**E2f3 – Transcription factor E2F3, Mus musculus [O35261]**

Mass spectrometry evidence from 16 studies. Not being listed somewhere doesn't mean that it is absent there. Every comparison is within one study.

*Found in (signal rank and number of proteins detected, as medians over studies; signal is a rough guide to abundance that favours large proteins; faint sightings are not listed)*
hepatoma cells  no. 4900 of 8600 (1 study)
microglia  no. 5300 of 8300 (2 studies, 4500 to 6100)
embryonic fibroblasts  no. 5500 of 8800 (1 study)
CD8+ T cells  no. 5500 of 7900 (1 study)
IMG microglial cells  no. 5700 of 8300 (1 study)

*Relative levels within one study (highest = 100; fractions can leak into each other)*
fractions of neural stem cells: nucleus 100, whole 47, cytosol 35

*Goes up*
activated vs naive [primary B cells from mouse lymph nodes]: quantified only in Activated control (n=3)
CD3/CD28 stimulation for 48 h vs not stimulated, Foxk1 knockout [CD8+ T cells from wild-type mice]: 2.2x (n=4)
6-AN/Cys@ZIF-8 (24 h) vs untreated [mouse Hepa1-6 hepatoma cells]: 1.6x (n=4)
Psmb7 knockout vs ROSA control knockout, untreated [RAW264.7-Dox-Cas9 mouse macrophage cells with Cas9 induced by doxycycline]: 1.7x (n=3)
pathogenic Th2 (TSLP + anti-GITR) vs classical Th2 polarisation, in HDAC1 knockout cells [in vitro polarised CD4+ T cells from spleen and lymph nodes of mice]: 1.4x (n=4)

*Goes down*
rapamycin vs no rapamycin, both with anti-IgM + anti-CD40 + IL-4 [primary B cells from mouse lymph nodes, activated in culture]: 9.6x (n=3)
MYCi361 vs untreated, both activated [primary B cells from mouse lymph nodes]: 9.9x (n=3)
cycloheximide vs none, during 4.5 h anti-CD3 restimulation, wild type [in vitro activated cytotoxic T lymphocytes from mouse, maintained in IL-2]: 2.5x (n=4)
cycloheximide vs none, during 4.5 h anti-CD3 restimulation, Usp30 knockout [in vitro activated cytotoxic T lymphocytes from mouse, maintained in IL-2]: 2.4x (n=4)
CYLD-deficient vs wild-type, day 4 of reprogramming [mouse embryonic fibroblasts and early iPSC colonies during reprogramming with Yamanaka factors]: 1.9x (n=3)
IgE and IL-33 vs untreated [cultured primary mouse mast cells]: 2.1x (n=4)
IgE, IL-4 and IL-33 vs untreated [cultured primary mouse mast cells]: 1.9x (n=4)

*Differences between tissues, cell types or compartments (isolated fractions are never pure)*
nucleus vs whole cell input [mouse neural stem cells]: 2.1x higher (n=4)
nucleus vs cytosol [mouse neural stem cells]: 2.8x higher (n=4)

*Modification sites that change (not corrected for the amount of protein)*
S300 phosphorylation (O35261): high KCl (56 mM, 5 min) vs low KCl (5.6 mM, 5 min) [cultured hippocampal neurons from mouse embryos (DIV21)]: 1.9x higher (n=4)